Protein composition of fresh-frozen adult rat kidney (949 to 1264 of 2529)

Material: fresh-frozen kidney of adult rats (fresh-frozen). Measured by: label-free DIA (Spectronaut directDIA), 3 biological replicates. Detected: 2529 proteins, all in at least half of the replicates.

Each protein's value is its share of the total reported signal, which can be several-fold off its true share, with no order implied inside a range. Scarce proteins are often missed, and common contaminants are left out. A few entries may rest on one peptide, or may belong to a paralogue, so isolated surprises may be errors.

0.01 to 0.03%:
- AABR07016623.1
- Abcf1
- Abhd11
- Acaa1b
- Acad9
- Acat2
- Acot9
- Actn1
- Adhfe1
- Adi1
- Adss
- Afg3l2
- Aga
- Aif1l
- Akr1b1
- Ank3
- Anxa4
- Anxa7
- Ap2s1
- Apeh
- Apoc1
- Arcn1
- Arf4
- Arl3
- Arl6ip1
- Arpc1a
- Arpc5
- Arpc5l
- Arsb
- Aspdh
- Atad3a
- Atp2a3
- Atp6v1b1
- Atp6v1d
- Atp6v1g2
- Baiap2
- Banf1
- Bgn
- Bhmt2
- Blmh
- Bpnt1
- Ca1
- Ca4
- Cap2
- Capns1
- Caprin1
- Carhsp1
- Cav1
- Cavin1
- Cbr1
- Cfdp1
- Chmp3
- Clk2
- Clpx
- Cltb
- Coa3
- Cops8
- Copz1
- Cpped1
- Crmp1
- Crp
- Csad
- Ctsc
- Cubn
- Cuta
- Cyb5b
- Cygb
- Cyp4a3
- D2hgdh
- Ddah2
- Ddb1
- Ddx1
- Ddx39b
- Ddx3x
- Dek
- Dera
- Dguok
- Dhx9
- Dnaja2
- Dnaja3
- Dnajc13
- Dnm1
- Dnm1l
- Dnm2
- Dpp3
- Dusp3
- Dync1h1
- Dynll2
- Echdc2
- Eef1a2
- Ehd3
- Ehd4
- Eif2s1
- Eif3c
- Eif3f
- Eif4a3
- Eif5
- Elavl1
- Emc7
- ENSRNOG00000063788
- Entpd2
- Entpd5
- Epcam
- Eprs1
- Erlin2
- Farsa
- Farsb
- Fbl
- Fgb
- Fis1
- Fkbp3
- Fkbp4
- Flnb
- Folr1
- Fxyd2
- G3bp1
- Galk1
- Galk2
- Gbe1
- Get3
- Ggct
- Gk
- Glb1
- Gldc
- Glrx5
- Glyatl1
- Glyctk
- Gnai2
- Gnas
- Gng12
- Gpd1l
- Gstk1
- Gstt1
- H2ax
- Haao
- Hars1
- Hmgb2
- Hnrnpf
- Hnrnph2
- Hsd11b1
- Hsdl2
- Hyi
- Hyou1
- Igh-1a
- Ilk
- Iqgap1
- Isoc1
- Isoc2a
- Itpa
- Kars1
- Khsrp
- Krt18
- Krt8
- Kynu
- Lactb
- Lactb2
- Lama1
- Lama5
- Lamb2
- Lasp1
- Lhpp
- Lima1
- Lin28b
- Lman1
- Lta4h
- Lum
- Lyrm4
- Maoa
- Mapre1
- Mat2a
- Mep1b
- Mesd
- Mgll
- Mgp
- Mgst1
- Mix23
- Mtdh
- Myo6
- Naca
- Napa
- Ndufa11
- Ndufb7
- Nedd8
- Nipsnap2
- Nme3
- Nmral1
- Nono
- Npepps
- Npm1
- Nr2e3
- Nucb1
- Ociad1
- Ogn
- Ostf1
- Otub1
- P20759 – Ig gamma-1 chain C region
- Pacsin2
- Pafah1b1
- Pafah1b2
- Parva
- Pdia4
- Pdk2
- Pfdn2
- Pfkm
- Pgm2
- Picalm
- Plg
- Plgrkt
- Pls3
- Pnpo
- Podxl
- Ppid
- Ppp1ca
- Ppp1r7
- Ppp2r1b
- Prelp
- Prkaca
- Prkar1a
- Prodh2
- Prpf19
- Psap
- Psma5
- Psmb4
- Psmc2
- Psmc4
- Psmc5
- Psmd1
- Psmd12
- Psmd13
- Psmd14
- Psmd2
- Psmd4
- Psme2
- Ptpa
- Rab10
- Rab18
- Rab1b
- Rab21
- Rab5c
- Rab6a
- Raly
- Ranbp1
- Rbm3
- Rbmx
- Rpl30
- Rpl37a
- Rpn2
- Rps24
- Rps29
- Rsu1
- Rtn4
- Rtraf
- S100a11
- Sacm1l
- Sardh
- Sarnp
- Sars1
- Septin2
- Septin6
- Serbp1
- Serpinc1
- Serpinf1
- Sfxn1
- Sgta
- Sh3bgrl
- Skp1
- Slc16a1
- Slc22a2
- Slc22a5
- Slc25a20
- Slc27a2
- Slc2a2
- Slc34a1
- Slc43a2
- Slc4a1
- Snap23
- Snrpd1
- Snrpd2
- Snrpd3
- Snx1
- Snx5
- Spcs2
- Sptb
- Stmn1
- Stoml2
- Sub1
- Synj2bp
- Tagln
- Tfg
- Timm44
- Timm8a
- Tln2
- Tmed10
- Tmed4
- Tomm70
- Tpd52l2
- Tpm1
- Trim28
- Txndc12
- Txnl1
- U2af2
- Uap1l1
- Ube2i
- Ube2l3
- Ube2m
- Ugt1a1
- Ugt1a6
- Ugt2b15
- Vill
- Vps29
- Vps4b
- Vwa5a
- Vwa8
- Wars1
- Ybx1
- Ywhaq